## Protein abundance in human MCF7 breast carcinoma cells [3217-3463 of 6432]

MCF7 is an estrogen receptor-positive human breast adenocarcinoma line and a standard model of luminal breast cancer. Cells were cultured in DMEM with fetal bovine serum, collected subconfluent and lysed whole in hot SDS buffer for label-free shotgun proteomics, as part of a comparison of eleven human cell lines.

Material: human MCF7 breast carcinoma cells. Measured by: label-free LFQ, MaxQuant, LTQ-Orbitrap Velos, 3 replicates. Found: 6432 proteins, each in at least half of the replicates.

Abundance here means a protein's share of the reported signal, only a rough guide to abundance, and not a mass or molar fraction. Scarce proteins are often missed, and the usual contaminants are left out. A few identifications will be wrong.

| rank | gene | accession | protein | share (ppm) | found in |
| --- | --- | --- | --- | --- | --- |
| 3217 | ANXA9 | O76027 | Annexin A9 | 43 | 3/3 |
| 3218 | TMF1 | P82094 | TATA element modulatory factor | 43 | 3/3 |
| 3219 | RPP38 | P78345 | Ribonuclease P protein subunit p38 | 43 | 3/3 |
| 3220 | BROX | Q5VW32 | BRO1 domain-containing protein BROX | 43 | 3/3 |
| 3221 | MRPL35 | Q9NZE8 | Large ribosomal subunit protein bL35m | 43 | 3/3 |
| 3222 | BPTF | Q12830 | Nucleosome-remodeling factor subunit BPTF | 43 | 3/3 |
| 3223 | ITSN2 | Q9NZM3 | Intersectin-2 | 43 | 3/3 |
| 3224 | PHF10 | Q8WUB8 | PHD finger protein 10 | 43 | 3/3 |
| 3225 | ATAD1 | Q8NBU5 | Outer mitochondrial transmembrane helix translocase | 43 | 3/3 |
| 3226 | PRPF18 | Q99633 | Pre-mRNA-splicing factor 18 | 43 | 3/3 |
| 3227 | DUSP3 | P51452 | Dual specificity protein phosphatase 3 | 43 | 3/3 |
| 3228 | TRADD | Q15628 | Tumor necrosis factor receptor type 1-associated DEATH domain protein | 43 | 3/3 |
| 3229 | LAMP1 | P11279 | Lysosome-associated membrane glycoprotein 1 | 43 | 3/3 |
| 3230 | STAMBP | O95630 | STAM-binding protein | 43 | 3/3 |
| 3231 | MRPL28 | Q13084 | Large ribosomal subunit protein bL28m | 43 | 3/3 |
| 3232 | RMDN3 | Q96TC7 | Regulator of microtubule dynamics protein 3 | 43 | 3/3 |
| 3233 | GMPPB | Q9Y5P6 | Mannose-1-phosphate guanylyltransferase catalytic subunit beta | 43 | 3/3 |
| 3234 | TAGLN | Q01995 | Transgelin | 43 | 3/3 |
| 3235 | RRP7A | Q9Y3A4 | Ribosomal RNA-processing protein 7 homolog A | 43 | 3/3 |
| 3236 | SCAMP1 | O15126 | Secretory carrier-associated membrane protein 1 | 43 | 3/3 |
| 3237 | CAMSAP3 | Q9P1Y5 | Calmodulin-regulated spectrin-associated protein 3 | 43 | 3/3 |
| 3238 | MPI | P34949 | Mannose-6-phosphate isomerase | 43 | 3/3 |
| 3239 | SUCLG1 | P53597 | Succinate--CoA ligase [ADP/GDP-forming] subunit alpha, mitochondrial | 43 | 3/3 |
| 3240 | SRCAP | Q6ZRS2 | Helicase SRCAP | 43 | 3/3 |
| 3241 | STX18 | Q9P2W9 | Syntaxin-18 | 43 | 3/3 |
| 3242 | BLTP3A | Q6BDS2 | Bridge-like lipid transfer protein family member 3A | 43 | 3/3 |
| 3243 | SNAPIN | O95295 | SNARE-associated protein Snapin | 42 | 3/3 |
| 3244 | PREPL | Q4J6C6 | Prolyl endopeptidase-like | 42 | 3/3 |
| 3245 | ATAD2B | Q9ULI0 | ATPase family AAA domain-containing protein 2B | 42 | 3/3 |
| 3246 | H1-4 | P10412 | Histone H1.4 | 42 | 2/3 |
| 3247 | RBM17 | Q96I25 | Splicing factor 45 | 42 | 3/3 |
| 3248 | CLPTM1 | O96005 | Putative lipid scramblase CLPTM1 | 42 | 3/3 |
| 3249 | SLC29A1 | Q99808 | Equilibrative nucleoside transporter 1 | 42 | 3/3 |
| 3250 | NCBP3 | Q53F19 | Nuclear cap-binding protein subunit 3 | 42 | 3/3 |
| 3251 | TONSL | Q96HA7 | Tonsoku-like protein | 42 | 3/3 |
| 3252 | STAG1 | Q8WVM7 | Cohesin subunit SA-1 | 42 | 3/3 |
| 3253 | MGAT2 | Q10469 | Alpha-1,6-mannosyl-glycoprotein 2-beta-N-acetylglucosaminyltransferase | 42 | 3/3 |
| 3254 | TRIM24 | O15164 | Transcription intermediary factor 1-alpha | 42 | 3/3 |
| 3255 | MARS2 | Q96GW9 | Methionine--tRNA ligase, mitochondrial | 42 | 3/3 |
| 3256 | GLT8D1 | Q68CQ7 | Glycosyltransferase 8 domain-containing protein 1 | 42 | 3/3 |
| 3257 | COA7 | Q96BR5 | Cytochrome c oxidase assembly factor 7 | 42 | 3/3 |
| 3258 | MYO9B | Q13459 | Unconventional myosin-IXb | 42 | 3/3 |
| 3259 | TBC1D24 | Q9ULP9 | TBC1 domain family member 24 | 42 | 3/3 |
| 3260 | WIPI2 | Q9Y4P8 | WD repeat domain phosphoinositide-interacting protein 2 | 42 | 3/3 |
| 3261 | SENP3 | Q9H4L4 | Sentrin-specific protease 3 | 42 | 3/3 |
| 3262 | B4DN80 | B4DN80 | Peptidyl-prolyl cis-trans isomerase | 42 | 3/3 |
| 3263 | BACC1 | Q8IXM2 | BPTF-associated chromatin complex component 1 | 42 | 3/3 |
| 3264 | WDR59 | Q6PJI9 | GATOR2 complex protein WDR59 | 42 | 3/3 |
| 3265 | ARFIP2 | P53365 | Arfaptin-2 | 42 | 3/3 |
| 3266 | FAM136A | Q96C01 | Protein FAM136A | 42 | 3/3 |
| 3267 | APPL1 | Q9UKG1 | DCC-interacting protein 13-alpha | 42 | 3/3 |
| 3268 | MPP7 | Q5T2T1 | MAGUK p55 subfamily member 7 | 42 | 3/3 |
| 3269 | TFB2M | Q9H5Q4 | Dimethyladenosine transferase 2, mitochondrial | 42 | 3/3 |
| 3270 | FNDC3A | Q9Y2H6 | Fibronectin type-III domain-containing protein 3A | 42 | 3/3 |
| 3271 | MYADM | Q96S97 | Myeloid-associated differentiation marker | 42 | 3/3 |
| 3272 | TOM1L1 | O75674 | TOM1-like protein 1 | 42 | 3/3 |
| 3273 | ODR4 | Q5SWX8 | Protein odr-4 homolog | 42 | 3/3 |
| 3274 | RPS6KA5 | O75582 | Ribosomal protein S6 kinase alpha-5 | 42 | 3/3 |
| 3275 | ARFGEF2 | Q9Y6D5 | Brefeldin A-inhibited guanine nucleotide-exchange protein 2 | 42 | 3/3 |
| 3276 | TAOK1 | Q7L7X3 | Serine/threonine-protein kinase TAO1 | 42 | 3/3 |
| 3277 | CDK9 | P50750 | Cyclin-dependent kinase 9 | 42 | 3/3 |
| 3278 | TMEM168 | Q9H0V1 | Transmembrane protein 168 | 42 | 3/3 |
| 3279 | EXOC5 | O00471 | Exocyst complex component 5 | 42 | 3/3 |
| 3280 | CFL2 | Q9Y281 | Cofilin-2 | 41 | 3/3 |
| 3281 | NTAQ1 | Q96HA8 | Protein N-terminal glutamine amidohydrolase | 41 | 2/3 |
| 3282 | HSF1 | Q00613 | Heat shock factor protein 1 | 41 | 3/3 |
| 3283 | MDP1 | Q86V88 | Magnesium-dependent phosphatase 1 | 41 | 3/3 |
| 3284 | TRMT2A | Q8IZ69 | tRNA (uracil-5-)-methyltransferase homolog A | 41 | 3/3 |
| 3285 | BCAR1 | P56945 | Breast cancer anti-estrogen resistance protein 1 | 41 | 3/3 |
| 3286 | MRPS28 | Q9Y2Q9 | Small ribosomal subunit protein bS1m | 41 | 3/3 |
| 3287 | SFSWAP | Q12872 | Splicing factor, suppressor of white-apricot homolog | 41 | 3/3 |
| 3288 | HIKESHI | Q53FT3 | Protein Hikeshi | 41 | 3/3 |
| 3289 | TXN2 | Q99757 | Thioredoxin, mitochondrial | 41 | 3/3 |
| 3290 | SCAMP2 | O15127 | Secretory carrier-associated membrane protein 2 | 41 | 2/3 |
| 3291 | MRPL46 | Q9H2W6 | Large ribosomal subunit protein mL46 | 41 | 3/3 |
| 3292 | CASP7 | P55210 | Caspase-7 | 41 | 3/3 |
| 3293 | SNX17 | Q15036 | Sorting nexin-17 | 41 | 3/3 |
| 3294 | AGAP3 | Q96P47 | Arf-GAP with GTPase, ANK repeat and PH domain-containing protein 3 | 41 | 3/3 |
| 3295 | PAXBP1 | Q9Y5B6 | PAX3- and PAX7-binding protein 1 | 41 | 3/3 |
| 3296 | ALDH5A1 | P51649 | Succinate-semialdehyde dehydrogenase, mitochondrial | 41 | 3/3 |
| 3297 | LAMC1 | P11047 | Laminin subunit gamma-1 | 41 | 3/3 |
| 3298 | SYK | P43405 | Tyrosine-protein kinase SYK | 41 | 3/3 |
| 3299 | CAPN7 | Q9Y6W3 | Calpain-7 | 41 | 3/3 |
| 3300 | TIMM10 | P62072 | Mitochondrial import inner membrane translocase subunit Tim10 | 41 | 3/3 |
| 3301 | MRPL30 | Q8TCC3 | Large ribosomal subunit protein uL30m | 41 | 3/3 |
| 3302 | VPS13A | Q96RL7 | Intermembrane lipid transfer protein VPS13A | 40 | 3/3 |
| 3303 | IMPACT | Q9P2X3 | Protein IMPACT | 40 | 3/3 |
| 3304 | MFAP1 | P55081 | Microfibrillar-associated protein 1 | 40 | 3/3 |
| 3305 | CD58 | P19256 | Lymphocyte function-associated antigen 3 | 40 | 3/3 |
| 3306 | ARFIP1 | P53367 | Arfaptin-1 | 40 | 3/3 |
| 3307 | GINS2 | Q9Y248 | DNA replication complex GINS protein PSF2 | 40 | 3/3 |
| 3308 | NUMB | P49757 | Protein numb homolog | 40 | 3/3 |
| 3309 | ECHDC1 | Q9NTX5 | Ethylmalonyl-CoA decarboxylase | 40 | 3/3 |
| 3310 | TELO2 | Q9Y4R8 | Telomere length regulation protein TEL2 homolog | 40 | 3/3 |
| 3311 | DDX52 | Q9Y2R4 | Probable ATP-dependent RNA helicase DDX52 | 40 | 3/3 |
| 3312 | NDUFB5 | O43674 | NADH dehydrogenase [ubiquinone] 1 beta subcomplex subunit 5, mitochondrial | 40 | 3/3 |
| 3313 | SDHC | Q99643 | Succinate dehydrogenase cytochrome b560 subunit, mitochondrial | 40 | 3/3 |
| 3314 | PLPP2 | O43688 | Phospholipid phosphatase 2 | 40 | 3/3 |
| 3315 | B4DN31 | B4DN31 | Chitinase domain-containing protein 1 | 40 | 3/3 |
| 3316 | STAU2 | Q9NUL3 | Double-stranded RNA-binding protein Staufen homolog 2 | 40 | 3/3 |
| 3317 | KIF2C | Q99661 | Kinesin-like protein KIF2C | 40 | 3/3 |
| 3318 | UBE2Q1 | Q7Z7E8 | Ubiquitin-conjugating enzyme E2 Q1 | 40 | 3/3 |
| 3319 | MED12 | Q93074 | Mediator of RNA polymerase II transcription subunit 12 | 40 | 3/3 |
| 3320 | RACGAP1 | Q9H0H5 | Rac GTPase-activating protein 1 | 40 | 3/3 |
| 3321 | MLH1 | P40692 | DNA mismatch repair protein Mlh1 | 40 | 3/3 |
| 3322 | PTPRF | P10586 | Receptor-type tyrosine-protein phosphatase F | 40 | 3/3 |
| 3323 | C12orf57 | Q99622 | Protein C10 | 40 | 3/3 |
| 3324 | UBE2G2 | P60604 | Ubiquitin-conjugating enzyme E2 G2 | 40 | 3/3 |
| 3325 | QRSL1 | Q9H0R6 | Glutamyl-tRNA(Gln) amidotransferase subunit A, mitochondrial | 40 | 3/3 |
| 3326 | DLGAP4 | Q9Y2H0 | Disks large-associated protein 4 | 40 | 3/3 |
| 3327 | DPF2 | Q92785 | Zinc finger protein ubi-d4 | 40 | 3/3 |
| 3328 | PTRH1 | Q86Y79 | Peptidyl-tRNA hydrolase | 40 | 3/3 |
| 3329 | POMK | Q9H5K3 | Protein O-mannose kinase | 40 | 3/3 |
| 3330 | PBXIP1 | Q96AQ6 | Pre-B-cell leukemia transcription factor-interacting protein 1 | 40 | 3/3 |
| 3331 | TLE3 | Q04726 | Transducin-like enhancer protein 3 | 40 | 3/3 |
| 3332 | GFM2 | Q969S9 | Ribosome-releasing factor 2, mitochondrial | 40 | 3/3 |
| 3333 | SPAG9 | O60271 | C-Jun-amino-terminal kinase-interacting protein 4 | 40 | 3/3 |
| 3334 | PDCD2 | Q16342 | Programmed cell death protein 2 | 40 | 3/3 |
| 3335 | PRUNE1 | Q86TP1 | Exopolyphosphatase PRUNE1 | 40 | 3/3 |
| 3336 | PTGR2 | Q8N8N7 | Prostaglandin reductase 2 | 40 | 3/3 |
| 3337 | PNO1 | Q9NRX1 | RNA-binding protein PNO1 | 40 | 3/3 |
| 3338 | USP34 | Q70CQ2 | Ubiquitin carboxyl-terminal hydrolase 34 | 40 | 3/3 |
| 3339 | ALG10/ALG10B | Q5BKT4 | Dol-P-Glc:Glc(2)Man(9)GlcNAc(2)-PP-Dol alpha-1,2-glucosyltransferase | 40 | 3/3 |
| 3340 | ATG16L1 | Q676U5 | Autophagy-related protein 16-1 | 39 | 3/3 |
| 3341 | RIOK1 | Q9BRS2 | Serine/threonine-protein kinase RIO1 | 39 | 3/3 |
| 3342 | CCDC50 | Q8IVM0 | Coiled-coil domain-containing protein 50 | 39 | 3/3 |
| 3343 | TRAPPC12 | Q8WVT3 | Trafficking protein particle complex subunit 12 | 39 | 3/3 |
| 3344 | HSPBP1 | Q9NZL4 | Hsp70-binding protein 1 | 39 | 3/3 |
| 3345 | RIOX1 | Q9H6W3 | Ribosomal oxygenase 1 | 39 | 3/3 |
| 3346 | SCAF4 | O95104 | SR-related and CTD-associated factor 4 | 39 | 3/3 |
| 3347 | SLC25A17 | O43808 | Peroxisomal membrane protein PMP34 | 39 | 3/3 |
| 3348 | RBM34 | P42696 | RNA-binding protein 34 | 39 | 3/3 |
| 3349 | C5orf22 | Q49AR2 | UPF0489 protein C5orf22 | 39 | 3/3 |
| 3350 | THADA | Q6YHU6 | tRNA (32-2'-O)-methyltransferase regulator THADA | 39 | 3/3 |
| 3351 | B3GAT3 | O94766 | Galactosylgalactosylxylosylprotein 3-beta-glucuronosyltransferase 3 | 39 | 3/3 |
| 3352 | ZNHIT6 | Q9NWK9 | Box C/D snoRNA protein 1 | 39 | 3/3 |
| 3353 | MRPS24 | Q96EL2 | Small ribosomal subunit protein uS3m | 39 | 3/3 |
| 3354 | ACY1 | Q03154 | Aminoacylase-1 | 39 | 3/3 |
| 3355 | TCF3 | P15923 | Transcription factor E2-alpha | 39 | 3/3 |
| 3356 | ELP4 | Q96EB1 | Elongator complex protein 4 | 39 | 3/3 |
| 3357 | SMG5 | Q9UPR3 | Nonsense-mediated mRNA decay factor SMG5 | 39 | 3/3 |
| 3358 | MRPL53 | Q96EL3 | Large ribosomal subunit protein mL53 | 39 | 3/3 |
| 3359 | ZER1 | Q7Z7L7 | Protein zer-1 homolog | 39 | 3/3 |
| 3360 | PPIE | Q9UNP9 | Peptidyl-prolyl cis-trans isomerase E | 39 | 3/3 |
| 3361 | TIMM29 | Q9BSF4 | Mitochondrial import inner membrane translocase subunit Tim29 | 39 | 3/3 |
| 3362 | DERA | Q9Y315 | Deoxyribose-phosphate aldolase | 39 | 3/3 |
| 3363 | SURF6 | O75683 | Surfeit locus protein 6 | 39 | 3/3 |
| 3364 | PHLDA1 | Q8WV24 | Pleckstrin homology-like domain family A member 1 | 39 | 3/3 |
| 3365 | UAP1L1 | Q3KQV9 | UDP-N-acetylhexosamine pyrophosphorylase-like protein 1 | 39 | 3/3 |
| 3366 | STK38L | Q9Y2H1 | Serine/threonine-protein kinase 38-like | 39 | 3/3 |
| 3367 | TTC17 | Q96AE7 | Tetratricopeptide repeat protein 17 | 39 | 3/3 |
| 3368 | ANK3 | Q12955 | Ankyrin-3 | 39 | 3/3 |
| 3369 | LGALS3BP | Q08380 | Galectin-3-binding protein | 39 | 3/3 |
| 3370 | PEF1 | Q9UBV8 | Peflin | 39 | 3/3 |
| 3371 | OTUD4 | Q01804 | OTU domain-containing protein 4 | 39 | 3/3 |
| 3372 | SETD1A | O15047 | Histone-lysine N-methyltransferase SETD1A | 39 | 3/3 |
| 3373 | HELZ2 | Q9BYK8 | 3'-5' exoribonuclease HELZ2 | 39 | 3/3 |
| 3374 | GEMIN8 | Q9NWZ8 | Gem-associated protein 8 | 39 | 3/3 |
| 3375 | IBTK | Q9P2D0 | Inhibitor of Bruton tyrosine kinase | 39 | 3/3 |
| 3376 | ATP6V0A2 | Q9Y487 | V-type proton ATPase 116 kDa subunit a 2 | 39 | 3/3 |
| 3377 | RGPD3 | A6NKT7 | RanBP2-like and GRIP domain-containing protein 3 | 39 | 3/3 |
| 3378 | RANBP9 | Q96S59 | Ran-binding protein 9 | 39 | 3/3 |
| 3379 | WDR46 | O15213 | WD repeat-containing protein 46 | 38 | 3/3 |
| 3380 | SLC25A12 | O75746 | Electrogenic aspartate/glutamate antiporter SLC25A12, mitochondrial | 38 | 3/3 |
| 3381 | PPM1H | Q9ULR3 | Protein phosphatase 1H | 38 | 3/3 |
| 3382 | BAZ2A | Q9UIF9 | Bromodomain adjacent to zinc finger domain protein 2A | 38 | 3/3 |
| 3383 | VPS36 | Q86VN1 | Vacuolar protein-sorting-associated protein 36 | 38 | 3/3 |
| 3384 | PCF11 | O94913 | Pre-mRNA cleavage complex 2 protein Pcf11 | 38 | 3/3 |
| 3385 | LMO7 | Q8WWI1 | LIM domain only protein 7 | 38 | 3/3 |
| 3386 | POLDIP3 | Q9BY77 | Polymerase delta-interacting protein 3 | 38 | 3/3 |
| 3387 | MT-ND1 | P03886 | NADH-ubiquinone oxidoreductase chain 1 | 38 | 3/3 |
| 3388 | ALDH4A1 | P30038 | Delta-1-pyrroline-5-carboxylate dehydrogenase, mitochondrial | 38 | 3/3 |
| 3389 | PARD3 | Q8TEW0 | Partitioning defective 3 homolog | 38 | 3/3 |
| 3390 | SPATS2 | Q86XZ4 | Spermatogenesis-associated serine-rich protein 2 | 38 | 3/3 |
| 3391 | MBNL1 | Q9NR56 | Muscleblind-like protein 1 | 38 | 3/3 |
| 3392 | CD46 | P15529 | Membrane cofactor protein | 38 | 3/3 |
| 3393 | ARIH2 | O95376 | E3 ubiquitin-protein ligase ARIH2 | 38 | 3/3 |
| 3394 | ARID2 | Q68CP9 | AT-rich interactive domain-containing protein 2 | 38 | 3/3 |
| 3395 | HSCB | Q8IWL3 | Iron-sulfur cluster co-chaperone protein HscB | 38 | 3/3 |
| 3396 | CD47 | Q08722 | Leukocyte surface antigen CD47 | 38 | 3/3 |
| 3397 | COMMD2 | Q86X83 | COMM domain-containing protein 2 | 38 | 3/3 |
| 3398 | DTX3L | Q8TDB6 | E3 ubiquitin-protein ligase DTX3L | 38 | 3/3 |
| 3399 | PDHX | O00330 | Pyruvate dehydrogenase protein X component, mitochondrial | 38 | 3/3 |
| 3400 | HECA | Q9UBI9 | Headcase protein homolog | 38 | 3/3 |
| 3401 | ITGA5 | P08648 | Integrin alpha-5 | 38 | 3/3 |
| 3402 | MIOS | Q9NXC5 | GATOR2 complex protein MIOS | 38 | 3/3 |
| 3403 | ARHGAP12 | Q8IWW6 | Rho GTPase-activating protein 12 | 38 | 3/3 |
| 3404 | AFG2A | Q8NB90 | ATPase family gene 2 protein homolog A | 38 | 3/3 |
| 3405 | PHKA1 | P46020 | Phosphorylase b kinase regulatory subunit alpha, skeletal muscle isoform | 38 | 3/3 |
| 3406 | FBXL18 | Q96ME1 | F-box/LRR-repeat protein 18 | 38 | 3/3 |
| 3407 | ATF7IP | Q6VMQ6 | Activating transcription factor 7-interacting protein 1 | 38 | 3/3 |
| 3408 | PPM1B | O75688 | Protein phosphatase 1B | 38 | 3/3 |
| 3409 | EIF4E2 | B8ZZ50 | Putative uncharacterized protein EIF4E2 | 38 | 3/3 |
| 3410 | SREK1 | Q8WXA9 | Splicing regulatory glutamine/lysine-rich protein 1 | 38 | 3/3 |
| 3411 | PINX1 | Q96BK5 | PIN2/TERF1-interacting telomerase inhibitor 1 | 38 | 3/3 |
| 3412 | ERI1 | Q8IV48 | 3'-5' exoribonuclease 1 | 37 | 3/3 |
| 3413 | FBXO21 | O94952 | F-box only protein 21 | 37 | 3/3 |
| 3414 | ITPRID2 | P28290 | Protein ITPRID2 | 37 | 3/3 |
| 3415 | MYSM1 | Q5VVJ2 | Deubiquitinase MYSM1 | 37 | 3/3 |
| 3416 | CREBBP | Q92793 | CREB-binding protein | 37 | 3/3 |
| 3417 | ITGA3 | P26006 | Integrin alpha-3 | 37 | 3/3 |
| 3418 | ATOX1 | O00244 | Copper transport protein ATOX1 | 37 | 3/3 |
| 3419 | CDC25B | P30305 | M-phase inducer phosphatase 2 | 37 | 2/3 |
| 3420 | RAPGEF6 | Q8TEU7 | Rap guanine nucleotide exchange factor 6 | 37 | 3/3 |
| 3421 | DHX57 | Q6P158 | Putative ATP-dependent RNA helicase DHX57 | 37 | 3/3 |
| 3422 | C9J8D9 | C9J8D9 |  | 37 | 3/3 |
| 3423 | SGF29 | Q96ES7 | SAGA-associated factor 29 | 37 | 3/3 |
| 3424 | CCNY | Q8ND76 | Cyclin-Y | 37 | 3/3 |
| 3425 | TMEM161A | Q9NX61 | Transmembrane protein 161A | 37 | 3/3 |
| 3426 | PPP2R5E | Q16537 | Serine/threonine-protein phosphatase 2A 56 kDa regulatory subunit epsilon isoform | 37 | 3/3 |
| 3427 | LIN7C | Q9NUP9 | Protein lin-7 homolog C | 37 | 3/3 |
| 3428 | GPR89A/GPR89B | B7ZAQ6 | Golgi pH regulator A | 37 | 3/3 |
| 3429 | SYNJ2BP | P57105 | Synaptojanin-2-binding protein | 37 | 3/3 |
| 3430 | PDCD2L | Q9BRP1 | Programmed cell death protein 2-like | 37 | 3/3 |
| 3431 | DST | Q03001 | Dystonin | 37 | 3/3 |
| 3432 | APOOL | Q6UXV4 | MICOS complex subunit MIC27 | 37 | 3/3 |
| 3433 | MVK | Q03426 | Mevalonate kinase | 37 | 3/3 |
| 3434 | ABCC3 | O15438 | ATP-binding cassette sub-family C member 3 | 37 | 3/3 |
| 3435 | TTK | P33981 | Dual specificity protein kinase TTK | 37 | 3/3 |
| 3436 | SMARCAD1 | Q9H4L7 | SWI/SNF-related matrix-associated actin-dependent regulator of chromatin subfamily A containing DEAD/H box 1 | 37 | 3/3 |
| 3437 | GLRX5 | Q86SX6 | Glutaredoxin-related protein 5, mitochondrial | 37 | 3/3 |
| 3438 | NSUN4 | Q96CB9 | 5-cytosine rRNA methyltransferase NSUN4 | 37 | 3/3 |
| 3439 | NECAP1 | Q8NC96 | Adaptin ear-binding coat-associated protein 1 | 37 | 3/3 |
| 3440 | VTI1B | Q9UEU0 | Vesicle transport through interaction with t-SNAREs homolog 1B | 37 | 3/3 |
| 3441 | KDM2A | Q9Y2K7 | Lysine-specific demethylase 2A | 37 | 3/3 |
| 3442 | MTCH1 | Q9NZJ7 | Mitochondrial carrier homolog 1 | 37 | 3/3 |
| 3443 | ARHGAP5 | Q13017 | Rho GTPase-activating protein 5 | 37 | 3/3 |
| 3444 | SLC30A1 | Q9Y6M5 | Proton-coupled zinc antiporter SLC30A1 | 37 | 3/3 |
| 3445 | RASAL1 | O95294 | RasGAP-activating-like protein 1 | 37 | 2/3 |
| 3446 | KIAA1671 | Q9BY89 | Uncharacterized protein KIAA1671 | 37 | 3/3 |
| 3447 | BOLA1 | Q9Y3E2 | BolA-like protein 1 | 37 | 3/3 |
| 3448 | NACC1 | Q96RE7 | Nucleus accumbens-associated protein 1 | 37 | 3/3 |
| 3449 | UBQLN2 | Q9UHD9 | Ubiquilin-2 | 37 | 3/3 |
| 3450 | ACSS2 | Q9NR19 | Acetyl-coenzyme A synthetase, cytoplasmic | 37 | 3/3 |
| 3451 | DUS1L | Q6P1R4 | tRNA-dihydrouridine(16/17) synthase [NAD(P)(+)]-like | 37 | 3/3 |
| 3452 | ADAM10 | O14672 | Disintegrin and metalloproteinase domain-containing protein 10 | 37 | 3/3 |
| 3453 | OSGEP | Q9NPF4 | tRNA N6-adenosine threonylcarbamoyltransferase | 37 | 3/3 |
| 3454 | IWS1 | Q96ST2 | Protein IWS1 homolog | 37 | 3/3 |
| 3455 | DESI1 | Q6ICB0 | Desumoylating isopeptidase 1 | 37 | 3/3 |
| 3456 | GATA3 | P23771 | Trans-acting T-cell-specific transcription factor GATA-3 | 37 | 3/3 |
| 3457 | ERCC6L | Q2NKX8 | DNA excision repair protein ERCC-6-like | 37 | 3/3 |
| 3458 | HSPA13 | P48723 | Heat shock 70 kDa protein 13 | 37 | 3/3 |
| 3459 | PATL1 | Q86TB9 | Protein PAT1 homolog 1 | 36 | 3/3 |
| 3460 | CBX8 | Q9HC52 | Chromobox protein homolog 8 | 36 | 3/3 |
| 3461 | NAA16 | Q6N069 | N-alpha-acetyltransferase 16, NatA auxiliary subunit | 36 | 3/3 |
| 3462 | QTRT2 | Q9H974 | Queuine tRNA-ribosyltransferase accessory subunit 2 | 36 | 3/3 |
| 3463 | STRBP | Q96SI9 | Spermatid perinuclear RNA-binding protein | 36 | 3/3 |